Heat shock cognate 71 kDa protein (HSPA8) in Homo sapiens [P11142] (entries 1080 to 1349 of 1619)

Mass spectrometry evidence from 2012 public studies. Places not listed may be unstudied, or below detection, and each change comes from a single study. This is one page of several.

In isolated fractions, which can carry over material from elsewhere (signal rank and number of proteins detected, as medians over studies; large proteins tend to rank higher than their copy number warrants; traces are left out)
* pancreatic stellate cells, culture medium | rank 20 of 2100 (1 study)
* PANC-1 cells, extracellular vesicles | rank 22 of 2500 (1 study)
* H1650 cells, culture medium | rank 12 of 730 (1 study)
* MCF7 cells, extracellular vesicles | rank 20 of 2000 (5 studies, 11 to 96)
* iPSC-derived cortical neurons, insoluble fraction | rank 26 of 3200 (1 study)
* HS-5 cells, culture medium | rank 20 of 1900 (1 study)
* OE21 cells, culture medium | rank 16 of 1200 (1 study)
* trophectoderm stem cells, extracellular vesicles | rank 22 of 2300 (1 study)
* MDA-MB-231 cells, cytosol | rank 30 of 4200 (1 study)
* iPSC-derived astrocytes, culture medium | rank 26 of 3100 (1 study)
* HUVEC, extracellular vesicles (Homo sapiens with Zika virus) | rank 12 of 660 (1 study)
* HBEC3-KT cells, culture medium | rank 10 of 460 (1 study)
* A549 cells, late endosomes (Homo sapiens with Influenza A virus) | rank 40 of 7200 (1 study)
* MHCC97L cells, extracellular vesicles | rank 18 of 1500 (1 study)
* pancreatic cancer cell lines, nucleus | rank 25 of 2800 (1 study)
* retina, RIPA buffer extract | rank 32 of 4600 (1 study)
* neuroblastoma xenograft, plasma membrane | rank 31 of 4300 (1 study)
* bronchial epithelial cells, mucus | rank 30 of 4000 (1 study)
* nasal epithelial cells, mucus | rank 30 of 4000 (1 study)
* umbilical vein endothelial cells, mitochondria | rank 26 of 2900 (1 study)
* LN-18 cells, culture medium | rank 11 of 510 (1 study)
* MDA-MB-231 cells, sheddome supernatant | rank 22 of 2100 (1 study)
* apoptotic bodies, extracellular vesicles | rank 23 of 2200 (1 study)
* Expi293F cells, extracellular vesicles | rank 26 of 2900 (1 study)
* brain microvascular endothelial cells, extracellular vesicles (Homo sapiens with Escherichia coli) | rank 17 of 1200 (1 study)
* MDA-MB-231 cells, nucleus | rank 34 of 4600 (1 study)
* culture medium, virions (Mason-Pfizer monkey virus with Homo sapiens) | rank 6 of 140 (1 study)
* brain microvascular endothelial cells, extracellular vesicles | rank 20 of 1500 (3 studies, 16 to 28)
* SupT1 cells, virions (Homo sapiens with Human immunodeficiency virus 1) | rank 10 of 370 (1 study)
* MHCCLM3 cells, extracellular vesicles | rank 20 of 1500 (1 study)
* HCC4018 cells, culture medium | rank 20 of 1500 (1 study)
* Jurkat cells, nucleus | rank 23 of 1900 (1 study)
* SK-OV-3 cells, extracellular vesicles | rank 18 of 1200 (1 study)
* myoblasts, membranes | rank 29 of 3000 (1 study)
* virions (Human betaherpesvirus 5 with Homo sapiens) | rank 26 of 2300 (2 studies, 20 to 31)
* IGR37 cells, insoluble secretome fraction | rank 11 of 420 (1 study)
* Jurkat cells, SMA-resistant membranes | rank 21 of 1500 (1 study)
* breast cancer bone metastatic cells, Dact1 condensates | rank 18 of 1100 (1 study)
* U2OS cells, microtubule-enriched residue | rank 30 of 2800 (1 study)
* NB-EBC1 cells, plasma membrane | rank 40 of 5000 (1 study)
* HEK293 cells, nucleoplasm | rank 35 of 3700 (2 studies, 24 to 46)
* NCI-H358 tumoroids, extracellular matrix extract | rank 29 of 2500 (1 study)
* IMR-90 cells, lysosomes | rank 21 of 1300 (1 study)
* DiFi cells, extracellular nanoparticles | rank 21 of 1300 (1 study)
* glioblastoma cells, culture medium | rank 28 of 2300 (2 studies, 24 to 32)
* fibroblasts, organelles (Homo sapiens with Murine respirovirus) | rank 48 of 6700 (1 study)
* virions (Zaire ebolavirus with Homo sapiens) | rank 34 of 3300 (1 study)
* 16HBE14o- cells, extracellular vesicles | rank 17 of 830 (1 study)
* T47D cells, mitochondria | rank 27 of 2100 (1 study)
* H2228 cells, culture medium | rank 22 of 1300 (1 study)
* Caco-2 cells, culture medium | rank 28 of 2100 (2 studies, 18 to 37)
* 3D bone model, culture medium | rank 29 of 2300 (1 study)
* brain, total lysate | rank 20 of 1100 (1 study)
* U2OS cells, mitochondria-enriched membranes | rank 38 of 3900 (1 study)
* HEK293T cells, lysosomes | rank 32 of 2700 (1 study)
* cerebral cortex, synaptoneurosomes | rank 45 of 5400 (1 study)
* NCCIT cells, membranes | rank 36 of 3400 (1 study)
* HEK293T cells, virus-like particles | rank 6 of 93 (1 study)
* primary NK cells, extracellular vesicles | rank 26 of 1700 (1 study)
* MCF7 cells, cytosol | rank 18 of 810 (1 study)
* HEK293T cells, FUS droplets | rank 31 of 2400 (1 study)
* frontal cortex, high-speed pellet | rank 21 of 1100 (1 study)
* fibroblasts, nucleus (Homo sapiens with Murine respirovirus) | rank 52 of 6600 (1 study)
* ARH-77 cells, cell surface | rank 32 of 2500 (1 study)
* brain, sarkosyl-insoluble fraction | rank 32 of 2500 (1 study)
* brain, extracellular vesicles | rank 32 of 2400 (2 studies, 26 to 38)
* HEK293F cells, cytosol | rank 35 of 2900 (1 study)
* DiFi cells, supermeres | rank 22 of 1100 (2 studies, 16 to 27)
* HUVEC, extracellular matrix deposit | rank 27 of 1700 (1 study)
* Kelly cells, plasma membrane | rank 38 of 3400 (1 study)
* N/TERT keratinocytes, culture medium | rank 18 of 740 (1 study)
* MCF-7 cells, culture medium | rank 16 of 580 (1 study)
* MHCC97L cells, culture medium | rank 22 of 1100 (1 study)
* HCT116 cells, nucleus | rank 38 of 3100 (4 studies, 15 to 81)
* WI-26 fibroblasts, culture medium | rank 30 of 2000 (1 study)
* PANC-1 cells, culture medium | rank 27 of 1600 (3 studies, 5 to 54)
* placental mesenchymal stromal cells, extracellular vesicles | rank 20 of 880 (1 study)
* angular gyrus, Sarkosyl-soluble fraction | rank 43 of 4000 (1 study)
* MDA-MB-231 cells, extracellular vesicles | rank 24 of 1300 (8 studies, middle half 14 to 37)
* vascular smooth muscle cells, extracellular vesicles | rank 33 of 2300 (2 studies, 31 to 35)
* fibroblasts, nucleus | rank 56 of 6600 (1 study)
* A549 cells, cytosol | rank 10 of 210 (1 study)
* CD4+ T cells, extracellular vesicles | rank 22 of 1000 (1 study)
* fibroblasts, organelles | rank 57 of 6700 (1 study)
* L363 cells, cell surface | rank 38 of 3000 (1 study)
* myotubes, culture medium | rank 35 of 2500 (1 study)
* amniotic mesenchymal stem cells, culture medium | rank 22 of 970 (1 study)
* gastric mucus, mucus | rank 22 of 970 (1 study)
* SK-N-BE(2)-C cells, plasma membrane | rank 50 of 4900 (1 study)
* HCC4011 cells, culture medium | rank 21 of 850 (1 study)
* foreskin fibroblasts, nucleus | rank 48 of 4500 (1 study)
* circulating angiogenic cells, culture medium | rank 24 of 1100 (1 study)
* SU-DHL-5 cells, chromatin | rank 42 of 3400 (1 study)
* 16HBE14o- cells, microvesicles | rank 45 of 3800 (1 study)
* appendix, lysosome-enriched fraction | rank 34 of 2100 (1 study)
* SH-SY5Y cells, plasma membrane | rank 50 of 4600 (1 study)
* HCT116 cells, extracellular vesicles | rank 26 of 1200 (2 studies, 10 to 43)
* REH cells, nucleus | rank 28 of 1400 (1 study)
* HL-60 cells, SMA-resistant membranes | rank 28 of 1400 (1 study)
* induced pluripotent stem cells, mitochondria-enriched membranes | rank 44 of 3300 (1 study)
* A549 cells, culture medium | rank 29 of 1400 (3 studies, 17 to 41)
* prefrontal cortex, large extracellular vesicles | rank 25 of 1100 (1 study)
* MDA-MB-231 cells, perchloric acid-soluble fraction | rank 18 of 540 (1 study)
* NCI-H358 cells in decellularized lung scaffold, extracellular matrix extract (Homo sapiens with Rattus norvegicus) | rank 42 of 3000 (1 study)
* pancreatic cancer cells, culture medium | rank 29 of 1300 (1 study)
* H1299 cells, nuclear inclusions | rank 46 of 3300 (1 study)
* HF-TERT fibroblasts, cell surface (Homo sapiens with human cytomegalovirus) | rank 33 of 1700 (1 study)
* MT-2 cells, culture medium (Homo sapiens with human T-lymphotropic virus 1) | rank 23 of 830 (1 study)
* T-47D cells, extracellular vesicles | rank 21 of 690 (1 study)
* glioblastoma cells, mitochondria-associated membranes | rank 70 of 7500 (1 study)
* hTERT-RPE1 cells, culture medium | rank 19 of 540 (1 study)
* NLF cells, plasma membrane | rank 54 of 4300 (1 study)
* U937-derived macrophages, culture medium | rank 11 of 180 (1 study)
* endothelial cells, soluble fraction | rank 19 of 530 (1 study)
* IMR-90 cells, insoluble fraction | rank 71 of 7300 (1 study)
* aortic valve, extracellular vesicles | rank 25 of 900 (1 study)
* trophectoderm stem cells, nanovesicles | rank 38 of 2100 (1 study)
* BV-173 cells, cell surface | rank 42 of 2500 (1 study)
* fibroblasts, mitochondria | rank 41 of 2300 (1 study)
* U2OS cells, chromatin | rank 51 of 3600 (2 studies, 50 to 52)
* HCC4006 cells, culture medium | rank 25 of 850 (1 study)
* HEK293 cells, culture medium | rank 43 of 2500 (1 study)
* pancreatic cancer stem cells, culture medium | rank 32 of 1400 (1 study)
* U2OS cells, nucleus | rank 42 of 2300 (2 studies, 28 to 55)
* NGP cells, plasma membrane | rank 64 of 5500 (1 study)
* keratinocytes, integrin adhesion complexes | rank 33 of 1500 (1 study)
* adipocytes, mitochondria | rank 39 of 2000 (1 study)
* lung adenocarcinoma cell lines, membranes | rank 41 of 2200 (1 study)
* spinal cord, insoluble fraction | rank 23 of 690 (1 study)
* AMO-1 cells, cell surface | rank 45 of 2600 (3 studies, 18 to 150)
* IMR-5 cells, plasma membrane | rank 59 of 4500 (1 study)
* MRC-5 cells, membranes | rank 38 of 1800 (2 studies, 18 to 58)
* 16HBE14o- cells, microvesicles (Homo sapiens with Mycobacteroides abscessus) | rank 60 of 4500 (1 study)
* fibroblasts, virions (human cytomegalovirus with Homo sapiens) | rank 18 of 400 (1 study)
* podocytes, integrin adhesion complexes | rank 15 of 280 (1 study)
* SK-N-AS cells, plasma membrane | rank 60 of 4400 (1 study)
* EBV B lymphoblastoid cells, cell surface | rank 48 of 2700 (1 study)
* HCA2 fibroblasts, cytosol | rank 16 of 300 (1 study)
* cerebral organoids, extracellular vesicles | rank 33 of 1300 (1 study)
* activated naive B cells, cytoplasm | rank 22 of 560 (1 study)
* HEK293 cells, mitochondria | rank 51 of 2900 (7 studies, 9 to 160)
* SH-SY5Y cells, mitochondria | rank 52 of 3000 (1 study)
* Capan-2 cells, culture medium | rank 23 of 560 (1 study)
* HepaRG cells, culture medium | rank 25 of 640 (1 study)
* cerebral cortex, microvessels | rank 77 of 6100 (1 study)
* OVCAR-8 cells, cell surface | rank 36 of 1300 (1 study)
* MCF10A cells, extracellular vesicles | rank 28 of 820 (4 studies, 9 to 51)
* angular gyrus, sarkosyl-insoluble fraction | rank 87 of 7500 (1 study)
* HAP1 cells, nucleus | rank 50 of 2400 (1 study)
* HPDE H6c7 cells, culture medium | rank 23 of 510 (1 study)
* HBEC34-KT cells, culture medium | rank 38 of 1400 (1 study)
* retina, extracellular vesicles | rank 37 of 1300 (1 study)
* pancreatic cells, culture medium | rank 20 of 370 (1 study)
* MT-2 cells, extracellular vesicles (Homo sapiens with human T-lymphotropic virus 1) | rank 25 of 570 (1 study)
* substantia nigra pars compacta, neuromelanin granules | rank 36 of 1200 (1 study)
* platelets, secretome | rank 46 of 1900 (1 study)
* SH-SY5Y cells, extracellular neuromelanin-like granules | rank 46 of 1900 (1 study)
* SEM cells, cell surface | rank 52 of 2400 (1 study)
* RS4;11 cells, cell surface | rank 55 of 2600 (1 study)
* blood, depleted of abundant proteins | rank 29 of 710 (1 study)
* cancer-associated fibroblasts, culture medium | rank 52 of 2300 (2 studies, 48 to 56)
* neuroblastoma tumoroids, culture medium | rank 39 of 1200 (1 study)
* monocyte-derived macrophages, culture medium | rank 34 of 930 (1 study)
* T98G cells, culture medium | rank 24 of 450 (1 study)
* SUP-B15 cells, cell surface | rank 55 of 2300 (1 study)
* bronchoalveolar lavage fluid, depleted of abundant proteins | rank 40 of 1200 (2 studies, 37 to 42)
* RPMI 8226 cells, cell surface | rank 62 of 2900 (2 studies, 52 to 71)
* endometrial stromal cells, culture medium | rank 22 of 340 (2 studies, 14 to 29)
* U2OS cells, SDS-insoluble fraction | rank 37 of 1000 (1 study)
* K562 cells, mitochondria insoluble fraction | rank 61 of 2700 (1 study)
* CD8+ T cell blasts, extracellular vesicles | rank 10 of 71 (1 study)
* fibroblasts, mitochondria-enriched membranes | rank 66 of 3100 (1 study)
* retinal pigment epithelium, mitochondria-enriched fraction | rank 77 of 4100 (1 study)
* NB-19 cells, culture medium | rank 33 of 750 (1 study)
* NALM-6 cells, SMA-resistant membranes | rank 29 of 580 (1 study)
* melanoma cells, 40S ribosomal subunits | rank 26 of 460 (1 study)
* Kelly cells, culture medium | rank 32 of 690 (1 study)
* cancer-associated myofibroblasts, culture medium | rank 39 of 1000 (1 study)
* umbilical vein endothelial cells, mitochondria (Homo sapiens with Acinetobacter baumannii) | rank 62 of 2600 (1 study)
* T cells, extracellular vesicles | rank 29 of 560 (1 study)
* skin fibroblasts, extracellular vesicles | rank 28 of 520 (1 study)
* breast fibroblasts, extracellular vesicles | rank 42 of 1100 (1 study)
* DOK cells, migrasomes | rank 59 of 2300 (1 study)
* neutrophils, cytosol | rank 39 of 980 (2 studies, 38 to 40)
* HL-60 cells, nucleus | rank 50 of 1600 (2 studies, 26 to 74)
* cardiac progenitor cells, extracellular vesicles | rank 39 of 960 (2 studies, 27 to 51)
* KU812 cells, RNA-binding proteome | rank 47 of 1400 (1 study)
* RPE1 cells, chromatin | rank 86 of 4600 (1 study)
* regulatory T cells, extracellular vesicles | rank 37 of 840 (1 study)
* culture medium, virions | rank 6 of 22 (1 study)
* spinal microtissues, culture medium | rank 37 of 830 (1 study)
* activated naive B cells, organelles | rank 28 of 470 (1 study)
* spinal cord, synaptoneurosomes | rank 96 of 5500 (1 study)
* REH cells, cell surface | rank 62 of 2300 (1 study)
* A549 cells, nucleus | rank 51 of 1500 (1 study)
* K562 cells, SMA-resistant membranes | rank 35 of 710 (1 study)
* THP-1 macrophages, culture medium | rank 41 of 970 (3 studies, 17 to 96)
* natural killer cells, extracellular vesicles | rank 35 of 700 (1 study)
* endothelial cells, extracellular vesicles | rank 44 of 1100 (1 study)
* blood vessel organoids, secretome | rank 30 of 510 (1 study)
* SH-SY5Y cells, cell surface | rank 64 of 2300 (1 study)
* U2OS cells, mitochondria | rank 62 of 2100 (1 study)
* TOM-1 cells, cell surface | rank 65 of 2300 (1 study)
* glioma cells, extracellular vesicles | rank 43 of 980 (1 study)
* AGS cells, extracellular vesicles (Homo sapiens with Helicobacter pylori) | rank 55 of 1600 (1 study)
* red blood cells, membranes | rank 38 of 770 (2 studies, 30 to 47)
* THP-1 cells, culture medium | rank 62 of 2000 (1 study)
* breast adipose tissue, extracellular vesicles | rank 67 of 2300 (1 study)
* K562 cells, mitochondria | rank 79 of 3100 (1 study)
* AsPC-1 cells, culture medium | rank 52 of 1300 (1 study)
* trophectoderm stem cells, cell surface | rank 45 of 1000 (1 study)
* AGS cells, extracellular vesicles | rank 54 of 1400 (1 study)
* fetal cortex cerebroids, insoluble extracellular matrix fraction | rank 72 of 2500 (1 study)
* HAP1 cells, mitochondria | rank 76 of 2700 (1 study)
* stomach, ultrafiltrate below 10 kDa | rank 60 of 1700 (1 study)
* metastatic melanoma tissue, extracellular vesicles | rank 120 of 6000 (1 study)
* MDA-MB-231 cells, mitochondria | rank 69 of 2100 (1 study)
* KOPN-8 cells, cell surface | rank 70 of 2100 (1 study)
* breast, extracellular matrix | rank 35 of 540 (1 study)
* cerebral cortex, synaptosomes | rank 44 of 840 (1 study)
* frontal cortex, sarkosyl-insoluble fraction | rank 58 of 1400 (2 studies, 39 to 76)
* prefrontal cortex, extracellular vesicles | rank 44 of 820 (1 study)
* hippocampus, lysis buffer extract | rank 100 of 4300 (1 study)
* BEL-1 cells, cell surface | rank 74 of 2300 (1 study)
* CD8+ T cells, extracellular vesicles | rank 37 of 580 (1 study)
* SUM159PT cells, lipid droplets | rank 39 of 620 (1 study)
* HEK293 cells, polysome fractions 9-10 | rank 86 of 2900 (1 study)
* lung microvascular endothelial cells, culture medium | rank 28 of 300 (1 study)
* mesenchymal stromal cells, extracellular vesicles | rank 76 of 2200 (1 study)
* MDS-L cells, nucleus | rank 80 of 2400 (1 study)
* tumoroids, culture medium | rank 45 of 760 (1 study)
* Caco-2 cells, membranes | rank 84 of 2600 (1 study)
* RPE1 cells, DNA-protein cross-links | rank 80 of 2200 (1 study)
* THP-1 macrophages, lipid droplets | rank 68 of 1600 (1 study)
* colorectal cancer organoids, culture medium | rank 100 of 3700 (1 study)
* medulloblastoma cell lines, extracellular vesicles | rank 24 of 180 (1 study)
* caudate nucleus, extracellular vesicles | rank 53 of 840 (1 study)
* Huh7 cells, nucleus | rank 120 of 4200 (1 study)
* cerebral cortex, insoluble fraction | rank 64 of 1200 (1 study)
* keratinocytes, culture medium | rank 69 of 1400 (2 studies, 27 to 110)
* parietal cortex, extracellular matrix | rank 45 of 590 (1 study)
* amniotic fluid, extracellular vesicles | rank 110 of 3400 (3 studies, 49 to 190)
* vascular smooth muscle cells, extracellular matrix | rank 41 of 480 (1 study)
* dental pulp stem cells, culture medium | rank 90 of 2300 (1 study)
* PNT2 cells, membranes | rank 100 of 3000 (1 study)
* HEK293 cells, chromatin | rank 130 of 4500 (1 study)
* carotid atherosclerotic plaque, extracellular vesicles | rank 60 of 980 (2 studies, 40 to 81)
* HEK293 cells, polysome fractions 11-20 | rank 93 of 2300 (1 study)
* hemodialysis filter membrane eluate, eluate | rank 63 of 1000 (1 study)
* melanoma cells, 80S monosomes | rank 31 of 250 (1 study)
* umbilical cord mesenchymal stem cells, extracellular vesicles | rank 22 of 120 (1 study)
* glomerulus, cellular fraction | rank 95 of 2300 (1 study)
* RL95-2 cells, extracellular vesicles | rank 76 of 1400 (1 study)
* CD14+ monocytes, cell surface | rank 46 of 500 (1 study)
* liver, RIPA-soluble fraction | rank 98 of 2200 (1 study)
* MCF-12F cells, mitochondria | rank 95 of 2100 (1 study)
* liver, mitochondria | rank 46 of 480 (1 study)
* wound fluid, peptides below 30 kDa | rank 22 of 110 (1 study)
* iPSC-derived cardiac fibroblast matrix, decellularized extracellular matrix | rank 160 of 5700 (1 study)
* dermal fibroblasts, microfibrils | rank 36 of 270 (1 study)
* liver, RIPA-insoluble fraction | rank 87 of 1600 (1 study)
* MCF7 cells, membrane and organelle fraction | rank 96 of 1800 (1 study)
* granulosa cells, culture medium | rank 21 of 85 (1 study)
* plasma cells, cell surface | rank 140 of 3500 (1 study)
* intestinal organoids, culture medium | rank 22 of 92 (1 study)
* brain white matter, myelin | rank 160 of 4600 (1 study)
* skin, cellular extract | rank 89 of 1500 (1 study)
* red blood cells, membrane vesicles | rank 47 of 410 (1 study)
* MRC-5 cells, extracellular vesicles | rank 68 of 860 (2 studies, 46 to 91)
* iPSC-derived cardiomyocytes, culture medium | rank 92 of 1500 (1 study)